Aedes aegypti Gnpda1 (Glucosamine-6-phosphate deaminase) [Q16HW7]

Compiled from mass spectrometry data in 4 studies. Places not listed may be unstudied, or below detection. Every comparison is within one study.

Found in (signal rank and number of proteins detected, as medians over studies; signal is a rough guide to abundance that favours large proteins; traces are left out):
- midgut: rank 630 of 2900 (1 study)
- testis (Aedes aegypti with Wolbachia pipientis): rank 900 of 2400 (1 study)
- hemolymph: rank 660 of 1100 (1 study)
- Aag-2 cells (Aedes aegypti with Chikungunya virus): rank 840 of 1300 (1 study)
- Aag-2 cells: rank 960 of 1400 (1 study)

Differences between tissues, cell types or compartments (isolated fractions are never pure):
- Aedes aegypti | early embryo vs testis | quantified only in testis (n=3)